== Importin alpha re-exporter (CSE1) in Saccharomyces cerevisiae ==

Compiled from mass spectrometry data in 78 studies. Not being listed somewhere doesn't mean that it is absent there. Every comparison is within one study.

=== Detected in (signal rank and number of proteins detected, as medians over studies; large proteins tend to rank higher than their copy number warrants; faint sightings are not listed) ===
* cultured cells; #1100 of 3200 (71 studies, middle half 840 to 1400)
* meiotic cells; #1700 of 2600 (1 study)
* colonies; #1700 of 2500 (1 study)

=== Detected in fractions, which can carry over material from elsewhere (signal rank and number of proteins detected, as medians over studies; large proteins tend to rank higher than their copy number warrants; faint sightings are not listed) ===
* cultured cells, ribosomes; #270 of 1900 (1 study)
* cultured cells, insoluble fraction; #720 of 3300 (1 study)
* cultured cells, soluble fraction; #690 of 2700 (1 study)
* cultured cells, chromatin; #1300 of 4600 (1 study)

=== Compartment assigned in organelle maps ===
* nuclear envelope; yeast cells
* cytosol; yeast cells

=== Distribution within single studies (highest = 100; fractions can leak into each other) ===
* fractions of cultured cells: ER membranes, Rtn1 immunoisolation 100, whole 90, carbonate-washed membranes 85, crude membranes 48
* fractions of cultured cells: cytosol 100, 24,000 g pellet 24, 3,000 g pellet 23, 12,000 g pellet 22, down to 78,000 g pellet 1

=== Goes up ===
* Saccharomyces cerevisiae bioethanol strain Ethanol Red grown in anaerobic glucose-limited chemostats; 12 °C vs 30 °C: 3.7-fold (n=3)
* clarified lysate of Saccharomyces cerevisiae BY4742 cells from log-phase culture; desiccated and rehydrated soluble fraction vs total lysate: 1.6-fold (n=3)

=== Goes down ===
* sucrose gradient fractions of formaldehyde-crosslinked cytoplasmic extracts from Saccharomyces cerevisiae BY4741 cells; 10 mM 3-AT (15 min) vs untreated, monosome fraction: 2.9-fold (n=4)
* whole cells of Saccharomyces cerevisiae strain BY4741; oleate vs glucose as carbon source: 1.6-fold (n=4)